FNTB (Protein farnesyltransferase subunit beta), Gallus gallus [A0A1L1RSD4]

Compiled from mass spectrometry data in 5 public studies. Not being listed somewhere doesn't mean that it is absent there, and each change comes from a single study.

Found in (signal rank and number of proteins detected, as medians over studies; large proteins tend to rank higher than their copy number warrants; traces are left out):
DT40 cells: rank 1800 of 4100 (1 study)
liver: rank 2600 of 5300 (1 study)
chondrogenic micromass culture: rank 3200 of 5900 (1 study)
midbrain: rank 3200 of 5800 (1 study)
brain: rank 3700 of 6300 (1 study)

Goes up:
chondrogenic micromass cultures from chicken embryonic limb bud chondroprogenitor cells | day 15 vs day 1 of chondrogenic culture | 1.7× (n=3)